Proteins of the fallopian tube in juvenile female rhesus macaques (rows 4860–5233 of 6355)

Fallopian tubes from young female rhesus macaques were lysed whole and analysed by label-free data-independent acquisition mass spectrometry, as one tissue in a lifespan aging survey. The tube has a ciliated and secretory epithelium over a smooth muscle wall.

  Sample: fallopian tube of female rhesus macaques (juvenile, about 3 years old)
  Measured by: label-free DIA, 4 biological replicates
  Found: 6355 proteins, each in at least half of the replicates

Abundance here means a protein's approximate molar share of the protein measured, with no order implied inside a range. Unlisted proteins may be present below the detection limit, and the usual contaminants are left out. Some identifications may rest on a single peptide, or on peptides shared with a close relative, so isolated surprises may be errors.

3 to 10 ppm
  A0A1D5Q145
  A0A1D5Q311
  A0A1D5Q3F0
  A0A1D5Q4X0
  A0A1D5Q566
  A0A1D5Q7T8
  A0A1D5Q8E6
  A0A1D5QAL8 Probable ATP-dependent RNA helicase DDX56
  A0A1D5QBR1
  A0A1D5QC96
  A0A1D5QDG2
  A0A1D5QET1
  A0A1D5QH53
  A0A1D5QKT1
  A0A1D5QL47
  A0A1D5QMG5
  A0A1D5QNW0
  A0A1D5QPV3
  A0A1D5QQ59
  A0A1D5QRI5
  A0A1D5QRL7
  A0A1D5QTQ9
  A0A1D5QUR5
  A0A1D5QWA3
  A0A1D5QWG2
  A0A1D5QWJ8
  A0A1D5QYR1
  A0A1D5R126
  A0A1D5R4G0
  A0A1D5R5W1
  A0A1D5R8R6
  A0A1D5RAD9
  A0A1D5RC87 TXLNGX
  A0A1D5RFZ9
  A0A1D5RG09
  A0A1D5RGV1
  A0A1D5RIB9
  A0A1D5RJM4
  A0A1D5RKD6
  ABCD3 ATP-binding cassette sub-family D member 3 [A0A1D5QNR9]
  ABR Active breakpoint cluster region-related protein [F6Y9W7]
  ADAMTS1 A disintegrin and metalloproteinase with thrombospondin motifs 1 [G7MNA9]
  ADAMTSL3 ADAMTS like 3 [A0A1D5QQN6]
  ADPRH ADP-ribosylhydrolase ARH1 [F6REF0]
  AGO3 Protein argonaute-3 [F7H586]
  AGPS Alkylglycerone-phosphate synthase [F6TGL3]
  AKT1 RAC-alpha serine/threonine-protein kinase [F6RCU6]
  ALG3 Dol-P-Man:Man(5)GlcNAc(2)-PP-Dol alpha-1,3-mannosyltransferase [A0A1D5QZL3]
  ANAPC1 Anaphase-promoting complex subunit 1 [A0A1D5QRW3]
  APOC1A Apolipoprotein C-I, acidic form [G8F204]
  ARAF non-specific serine/threonine protein kinase [F6VS08]
  ARHGEF11 Rho guanine nucleotide exchange factor 11 [F7FKU2]
  ARID2 AT-rich interactive domain-containing protein 2 [F7DCF7]
  ARL15 ADP-ribosylation factor-like protein 15 [H9ESN0]
  ASCC3 Activating signal cointegrator 1 complex subunit 3 [F6X804]
  ATG4B Cysteine protease [A0A1D5QWY6]
  AXL Tyrosine-protein kinase receptor UFO [A0A1D5Q330]
  AZI2 5-azacytidine-induced protein 2 [F7GD78]
  BET1L BET1-like protein [H9FN01]
  CAAP1 Caspase activity and apoptosis inhibitor 1 [F6W2I1]
  CACNB3 Voltage-dependent L-type calcium channel subunit beta-3 [A0A1D5Q085]
  CAMKK2 calcium/calmodulin-dependent protein kinase [A0A1D5QDC1]
  CC2D2A Coiled-coil and C2 domain containing 2A [F7DR90]
  CCDC82 Coiled-coil domain containing 82 [F7HLI7]
  CCDC92 Coiled-coil domain containing 92 [F7HJR6]
  CDC40 Pre-mRNA-processing factor 17 [A0A1D5RD37]
  CDK4 Cyclin-dependent kinase 4 [A0A1D5QJW2]
  CDS1 Phosphatidate cytidylyltransferase [G7MSW6]
  CEP170 Centrosomal protein of 170 kDa [F6R8X3]
  CEP43 Centrosomal protein 43 [A0A1D5QAQ0]
  CFAP36 Cilia- and flagella-associated protein 36 [F6ZYI0]
  CFAP91 Cilia- and flagella-associated protein 91 [F7HTI6]
  CFAP97 Cilia- and flagella-associated protein 97 [G7MSE4]
  CIAO1 Probable cytosolic iron-sulfur protein assembly protein CIAO1 [F6SGP0]
  CLXN Calaxin [F7C9E2]
  CNOT10 CCR4-NOT transcription complex subunit 10 [I0FLB2]
  CNOT9 CCR4-NOT transcription complex subunit 9 [G7N8X3]
  COMMD9 COMM domain containing 9 [A0A1D5QYI2]
  COPZ2 Coatomer subunit zeta [F6T427]
  CRTAP Cartilage-associated protein [F7DE29]
  CUEDC1 CUE domain containing 1 [F7HHI1]
  DCLK1 Serine/threonine-protein kinase DCLK1 [F7CZB2]
  DDX60 RNA helicase [F7FXI3]
  DENND4C DENN domain containing 4C [F7HT26]
  DNAH10 Dynein axonemal heavy chain 10 [F7HJR8]
  EDC3 Enhancer of mRNA-decapping protein 3 [F7GKJ5]
  EFR3A Protein EFR3 homolog A [H9FRT5]
  EGK_01630 Transport and Golgi organization protein 1 homolog [G7MEI1]
  EGK_03501 Non-histone chromosomal protein HMG-17 [F6Y111]
  EGK_04174 Intraflagellar transport protein 81 homolog [G7N5G2]
  EGK_04223 L-serine deaminase [G7N5Q4]
  EGK_05434 Dysferlin [G7NAB2]
  EGK_08067 Kinesin-like protein KIF1C [G7NI45]
  EGK_08207 Dynein heavy chain linker domain-containing protein [G7NIS8]
  EGK_08824 Phosphoinositide phospholipase C [G7NJ45]
  EGK_11346 Golgin B1 [G7MKI7]
  EGK_11687 Elongator complex protein 6 [G7MIR6]
  EGK_14678 Phostensin [G7MRF9]
  EGK_16061 Bardet-Biedl syndrome 7 protein homolog [G7MRW8]
  EGK_19911 Retinol-binding protein 4 [G7N2L0]
  EHBP1L1 EH domain-binding protein 1-like protein 1 [H9Z7B8]
  EIF4E2 Eukaryotic translation initiation factor 4E type 2 [A0A1D5QT31]
  ELMO2 Engulfment and cell motility 2 [F6WWC5]
  ELP4 Elongator complex protein 4 [H9FSW8]
  EP400 E1A-binding protein p400 [F7F7Z2]
  EXOSC7 Exosome component 7 [F6T0A2]
  F6PP78
  F6QES9
  F6QYY5
  F6TVW3
  F7C564
  F7DIK0
  F7F708
  F7FGK6
  F7GM05
  F7GSN5
  F7GXP6
  F7H436
  F7HPS9
  F7HRD1
  FAF1 Fas associated factor 1 [F6QTM2]
  FBXO21 F-box protein 21 [F6VIF1]
  FBXO3 F-box only protein 3 [A0A1D5QSZ2]
  FXR2 FMR1 autosomal homolog 2 [F6ZDG6]
  G7MS36
  GAB1 GRB2 associated binding protein 1 [F6Q209]
  GABARAPL2 Gamma-aminobutyric acid receptor-associated protein-like 2 [F6W1M5]
  GFM2 Ribosome-releasing factor 2, mitochondrial [A0A1D5RD26]
  GLT8D1 Glycosyltransferase 8 domain-containing protein 1 [F7ECP8]
  GNPNAT1 Glucosamine 6-phosphate N-acetyltransferase [F7BLF8]
  GRHL2 Grainyhead like transcription factor 2 [F7HKR5]
  H9FR76
  HEATR5B HEAT repeat-containing protein 5B [A0A1D5REU2]
  HIRA Protein HIRA [F6YJS8]
  HSD11B2 11-beta-hydroxysteroid dehydrogenase type 2 [F7H597]
  IFT22 Intraflagellar transport protein 22 homolog [F6PS53]
  IFT74 Intraflagellar transport 74 [H9EXI8]
  IFT88 Intraflagellar transport protein 88 homolog [F6X309]
  IKBKB Inhibitor of nuclear factor kappa B kinase subunit beta [F6SHB2]
  INF2 Inverted formin-2 [F6W4E9]
  INTS6 Integrator complex subunit 6 [F6XPX4]
  IPO8 Importin 8 [A0A1D5Q2J2]
  ITPKB Kinase [H9Z8N7]
  KEAP1 Kelch-like ECH-associated protein 1 [G7NL03]
  KTI12 Protein KTI12 homolog [F7F0W7]
  LAMA5 Laminin subunit alpha-5 [H9FH10]
  LENG8 Leukocyte receptor cluster member 8 [A0A1D5R593]
  LONRF2 LON peptidase N-terminal domain and ring finger 2 [F7HKG3]
  LRCH3 Leucine rich repeats and calponin homology domain containing 3 [A0A1D5QCK2]
  MAD1L1 Mitotic spindle assembly checkpoint protein MAD1 [F7HGW4]
  Mamu-DQA1 MHC class II protein [A0A024J532]
  ME1 Malic enzyme [G7MPT7]
  MEAK7 MTOR-associated protein MEAK7 [F6YCU1]
  MED16 Mediator of RNA polymerase II transcription subunit 16 [F6YCF7]
  MEF2D Myocyte enhancer factor 2D [F6VKY1]
  MEMO1 Protein MEMO1 [A0A1D5QEW5]
  METTL14 N(6)-adenosine-methyltransferase non-catalytic subunit METTL14 [F7FBI4]
  MICALL1 MICAL-like protein 1 [A0A1D5RBN8]
  MLYCD Malonyl-CoA decarboxylase, mitochondrial [H9FS32]
  MMAA Metabolism of cobalamin associated A [F7GUL5]
  MON1B Vacuolar fusion protein MON1 homolog [A0A1D5Q1M5]
  MRPL24 Large ribosomal subunit protein uL24m [F7HPI2]
  MRPL39 Large ribosomal subunit protein mL39 [F6WBD3]
  MTMR1 phosphatidylinositol-3,5-bisphosphate 3-phosphatase [A0A1D5QA88]
  MTMR6 Myotubularin related protein 6 [F6XZI9]
  MTSS1 MTSS I-BAR domain containing 1 [F6SBT8]
  MYO9B Myosin-IXb isoform 1 [I0FRX9]
  NACC1 Nucleus accumbens associated 1 [H9EU72]
  NCEH1 Neutral cholesterol ester hydrolase 1 [F6PMM4]
  NCOR2 Nuclear receptor corepressor 2 [F7DM20]
  NDUFAF4 NADH dehydrogenase [ubiquinone] 1 alpha subcomplex assembly factor 4 [F6ZAR5]
  NEIL1 Endonuclease 8-like 1 [I2CTC1]
  NISCH Nischarin [F6WDW8]
  NMD3 60S ribosomal export protein NMD3 [G7MJD6]
  NOP16 Nucleolar protein 16 [I0FSF6]
  NOVA1 NOVA alternative splicing regulator 1 [F6ZSR6]
  NRCAM Neuronal cell adhesion molecule [A0A1D5QVZ4]
  NUMBL NUMB like endocytic adaptor protein [F6Z2Y7]
  NUP58 Nucleoporin 58 [F6XZS8]
  NVL Nuclear valosin-containing protein-like [F6YP31]
  NXT2 NTF2-related export protein 2 isoform 1 [F6XG98]
  NYNRIN NYN domain and retroviral integrase containing [F6YMT7]
  ORC5 Origin recognition complex subunit 5 [F7HFP9]
  PAOX Peroxisomal N(1)-acetyl-spermine/spermidine oxidase [F7HGP3]
  PARP9 Poly(ADP-ribose) polymerase family member 9 [A0A1D5R9M2]
  PATZ1 POZ/BTB and AT hook containing zinc finger 1 [A0A1D5RJ62]
  PCDH1 Protocadherin 1 [A0A1D5QHG9]
  PEX14 Peroxisomal membrane protein PEX14 [F7FS99]
  PHKA2 Phosphorylase b kinase regulatory subunit [F7B2V1]
  PHKB Phosphorylase b kinase regulatory subunit [F6RC36]
  PIERCE1 Piercer of microtubule wall 1 [G7NF86]
  PLXDC1 Plexin domain containing 1 [F7CEC9]
  PRKD3 Serine/threonine-protein kinase [A0A1D5QG47]
  progesterone receptor/ PR Progesterone receptor [Q28854]
  QRSL1 Glutamyl-tRNA(Gln) amidotransferase subunit A, mitochondrial [F7HTV5]
  RAB3GAP1 Rab3 GTPase-activating protein catalytic subunit [F7G2M3]
  RABGEF1 Rab5 GDP/GTP exchange factor [H9FT35]
  RABIF Guanine nucleotide exchange factor MSS4 [F6TLX9]
  RIOX1 Bifunctional lysine-specific demethylase and histidyl-hydroxylase [F6YUZ8]
  RIOX2 Bifunctional lysine-specific demethylase and histidyl-hydroxylase [F7DPH7]
  RNF14 E3 ubiquitin-protein ligase RNF14 [F6ZID0]
  RNF170 E3 ubiquitin-protein ligase RNF170 [G7MZ83]
  RPP30 Ribonuclease P protein subunit p30 [F7H469]
  SCAF1 SR-related CTD associated factor 1 [F6RK87]
  SERPINA6 Corticosteroid-binding globulin [F7F6V9]
  SHARPIN Sharpin [F6X2J2]
  SLAIN2 SLAIN motif family member 2 [H9YXL5]
  SMARCC1 SWI/SNF related, matrix associated, actin dependent regulator of chromatin subfamily c member 1 [F7HJG9]
  SMPD2 Sphingomyelin phosphodiesterase 2 [F7EAJ0]
  SNX33 Sorting nexin [F7GL08]
  SP1 Sp1 transcription factor [F7GDJ8]
  SPART Spartin [F6YG32]
  SPATA20 Spermatogenesis-associated protein 20 [F7H9L9]
  SPEF1 Sperm flagellar protein 1 [G7N2V1]
  sprn Shadow of prion protein [A2BDG6]
  STX5 Syntaxin-5 [F7BHP2]
  SYN2 Synapsin II [A0A1D5Q3E2]
  TATDN1 Deoxyribonuclease TATDN1 [F6SCF5]
  TGOLN2 Trans-golgi network protein 2 [A0A1D5QAS4]
  TMEM160 Transmembrane protein 160 [F7FWB6]
  TMEM55B Phosphatidylinositol-4,5-bisphosphate 4-phosphatase [F6T137]
  TRAF3IP1 TRAF3-interacting protein 1 [A0A1D5QSA4]
  TREX1 exodeoxyribonuclease III [A0A1D5QH68]
  TRIM27 Zinc finger protein RFP [A0A1D5Q9P9]
  TRPS1 Zinc finger transcription factor Trps1 [G7MZZ7]
  TSC2 Tuberin [A0A1D5QB26]
  TUSC3 Tumor suppressor candidate 3 [F6Q3S0]
  UBA5 Ubiquitin-like modifier-activating enzyme 5 [F7DF48]
  UBA7 Ubiquitin-like modifier-activating enzyme 7 [H9YUC3]
  UBAP2 Ubiquitin associated protein 2 [F7F9H6]
  UEVLD UEV and lactate/malate dehyrogenase domains [A0A1D5QFP8]
  UPF2 UPF2 regulator of nonsense mediated mRNA decay [F7HDY5]
  USP15 Ubiquitin carboxyl-terminal hydrolase [F6QY64]
  VILL Villin like [F6SRR3]
  VPS39 VPS39 subunit of HOPS complex [A0A1D5QWT3]
  WASHC4 WASH complex subunit 4 [F6YM62]
  WDR13 WD repeat-containing protein 13 [F6S8M5]
  WDR37 WD repeat-containing protein 37 [F6ZVS7]
  ZCCHC8 Zinc finger CCHC domain-containing protein 8 [H9EWJ4]
  ZNF503 Zinc finger protein 503 [F7B7E4]
  ZNF787 Zinc finger protein 787 [F6ZIP9]
  ZW10 Centromere/kinetochore protein zw10 homolog [F7GVG6]

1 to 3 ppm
  A0A1C9J7S5 Lymphocyte function-associated antigen 3
  A0A1D5Q2E0
  A0A1D5Q2F0
  A0A1D5Q2V4
  A0A1D5Q4I5
  A0A1D5Q558
  A0A1D5Q5X1
  A0A1D5Q612
  A0A1D5Q9H8
  A0A1D5QBM1
  A0A1D5QD14
  A0A1D5QG54
  A0A1D5QNN8
  A0A1D5QRK5
  A0A1D5QTM7
  A0A1D5QTU2
  A0A1D5R120
  A0A1D5R724
  A0A1D5R7L4
  A0A1D5RBT1 Chromosome 15 open reading frame 48
  A0A1D5RCN9
  A0A1D5RCZ4
  A0A1D5RDF7
  A0A1D5RHR8
  A0A1D5RJ33
  ACP3 acid phosphatase [A0A1D5QQZ0]
  ADA Adenosine deaminase [A0A1D5QEF0]
  AIFM2 Ferroptosis suppressor protein 1 [F7GWT5]
  ALG9 Mannosyltransferase [F6QIQ1]
  ANKRD42 Ankyrin repeat domain-containing protein 42 [A0A1D5QSL4]
  ARFGAP3 ADP-ribosylation factor GTPase-activating protein 3 [A0A1D5RA25]
  ARHGAP25 Rho GTPase activating protein 25 [F6TL08]
  ARMC8 Armadillo repeat-containing protein 8 [A0A1D5Q324]
  ARSA Arylsulfatase A [F6ZZT5]
  ATP6AP1 ATPase H+ transporting accessory protein 1 [F7GKQ8]
  C15H9orf78 Torsin-1A [F7GVG2]
  CDC123 Translation initiation factor eIF2 assembly protein [F7H2R6]
  CEP170B Centrosomal protein 170B [F7CND6]
  CFAP57 Cilia- and flagella-associated protein 57 [A0A1D5QQZ1]
  CFAP96 Cilia-and flagella-associated protein 96 [A0A1D5Q7C1]
  CMC1 COX assembly mitochondrial protein [A0A1D5R8Q1]
  CNNM3 Metal transporter [F7HCJ3]
  CORO2B Coronin [A0A1D5QB73]
  CRYBG1 Crystallin beta-gamma domain containing 1 [F7HIP5]
  CXADR CXADR Ig-like cell adhesion molecule [F7FY16]
  DCHS1 Protocadherin-16 [F7BXD9]
  DMAP1 DNA methyltransferase 1-associated protein 1 [F6PT73]
  DNAAF2 Protein kintoun [G7MXP8]
  DYNC2I2 Cytoplasmic dynein 2 intermediate chain 2 [A0A1D5R7F3]
  EFCAB10 EF-hand calcium binding domain 10 [A0A1D5Q2L4]
  EGK_03872 Protein phosphatase 1H [G7N7I6]
  EGK_08613 Carbonic anhydrase [G7NI02]
  EGK_11716 FYVE and coiled-coil domain-containing protein 1 [G7MIU3]
  EGK_12061 Forkhead box protein L2 [G7MJN5]
  EGK_12556 GP-PDE domain-containing protein [F6XJZ4]
  EGK_18134 C-type lectin domain family 14 member A [G7MXM9]
  EGK_18849 Rab11 family-interacting protein 2 [G7MZ39]
  EGK_19777 ATP-dependent RNA helicase SUPV3L1, mitochondrial [G7N2A5]
  EMC4 ER membrane protein complex subunit 4 [F7EP33]
  ENPP4 Bis(5'-adenosyl)-triphosphatase ENPP4 [F7GTS7]
  F6USU2
  F6WWP1
  F7ASL5
  F7DB05
  F7GK25
  F7GSE6
  F7HF53
  FGL2 Fibroleukin [F7HKS2]
  FLT1 Vascular endothelial growth factor receptor 1 [F7FAY2]
  FNDC3A Fibronectin type-III domain-containing protein 3A [F6X0Z5]
  FOLR2 Folate receptor beta [F7BP69]
  FSD1L RING-type E3 ubiquitin transferase [A0A1D5QBB4]
  FUT8 Alpha-(1,6)-fucosyltransferase [F7BVV0]
  G7MSK1
  GDAP1 Ganglioside-induced differentiation-associated protein 1 [F6X699]
  GPALPP1 GPALPP motifs-containing protein 1 [F6TXN0]
  H9H3U9 Uncharacterized protein
  HEATR1 HEAT repeat-containing protein 1 [F6UEU7]
  HIST1H4H Histone H4 [H9FCA9]
  IFT57 Intraflagellar transport protein 57 homolog [F7F6A6]
  INPPL1 Phosphatidylinositol 3,4,5-trisphosphate 5-phosphatase 2 [H9F5V6]
  KLNJ Kallikrein J [G7NMD7]
  LBP Lipopolysaccharide-binding protein [F6T094]
  LOC100428304 AIG1-type G domain-containing protein [A0A1D5R3T7]
  LOC717842 Protein misato homolog 1 [F6R281]
  LPIN2 phosphatidate phosphatase [A0A1D5QP22]
  LUC7L LUC7 like [G7NQC4]
  LYN Tyrosine-protein kinase [A0A1D5QVT2]
  LYRM1 LYR motif containing 1 [F7AIT7]
  MAP1LC3A Microtubule associated protein 1 light chain 3 alpha [A0A1D5QDJ4]
  MAP7D1 MAP7 domain-containing protein 1 [H9FWZ1]
  MED23 Mediator of RNA polymerase II transcription subunit 23 [A0A1D5QPU4]
  MRPL54 Large ribosomal subunit protein mL54 [G7NLV3]
  MX1 Interferon-induced GTP-binding protein Mx1 [A1E2I4]
  MYO5C Myosin VC [A0A1D5QQV9]
  P2RX4 P2X purinoceptor [A0A1D5R6U8]
  PALM2AKAP2 PALM2 and AKAP2 fusion [F7C0F7]
  PDZD8 PDZ domain-containing protein 8 [H9F6U5]
  PIGM GPI alpha-1,4-mannosyltransferase I, catalytic subunit [A0A1D5QXG9]
  PKLR Pyruvate kinase [F7FI39]
  PM20D2 Xaa-Arg dipeptidase [F6TN77]
  POLR1B Tubulin--tyrosine ligase [F7A8R9]
  POLR2I DNA-directed RNA polymerase subunit [I0FFS3]
  PPP1R3D Protein phosphatase 1 regulatory subunit [F6QS91]
  PTPN2 Tyrosine-protein phosphatase non-receptor type [H9EUC7]
  PUM1 Pumilio homolog 1 [F6Z785]
  PWWP3B PWWP domain containing 3B [F7EH17]
  RAB28 RAB28, member RAS onco family [A0A1D5QL69]
  RAB31 RAB31, member RAS onco family [F6U587]
  RABEPK Rab9 effector protein with kelch motifs [F6U1D0]
  RBMXL2 RBMX like 2 [A0A1D5RIC8]
  RBPJ Recombining binding protein suppressor of hairless [A0A1D5R3Z3]
  REPS2 RALBP1 associated Eps domain containing 2 [F7BRK9]
  RFX2 DNA-binding protein RFX2 [F7HG90]
  RIBC1 RIB43A-like with coiled-coils protein 1 [A0A1D5RL83]
  SAR1B small monomeric GTPase [F7GU48]
  SLC15A4 Solute carrier family 15 member 4 [F6W1G2]
  SNX15 Sorting nexin-15 [F7DG00]
  SPATA6 Spermatosis associated 6 [A0A1D5R464]
  SRPK2 non-specific serine/threonine protein kinase [A0A1D5Q1L9]
  STAU2 Double-stranded RNA-binding protein Staufen homolog 2 [A0A1D5QGN8]
  STON2 Stonin-2 [F7H5J4]
  SYAP1 Synapse-associated protein 1 [G7NSB4]
  TAP2 Antigen peptide transporter 2 [F6UWB4]
  TRIM33 E3 ubiquitin-protein ligase TRIM33 [F7GNF8]
  TRIM4 RING-type E3 ubiquitin transferase [A0A1D5QX36]
  TUBB3 Tubulin beta chain [H9FJP3]
  UBE2F Ubiquitin conjugating enzyme E2 F (putative) [A0A1D5QMB4]
  UHRF2 E3 ubiquitin-protein ligase UHRF [H9ET07]
  VPS53 Vacuolar protein sorting-associated protein 53 homolog [H9FWP0]
  VTI1B Vesicle transport through interaction with t-SNAREs 1B [F7C233]
  YIPF6 Protein YIPF [A0A1D5Q0I0]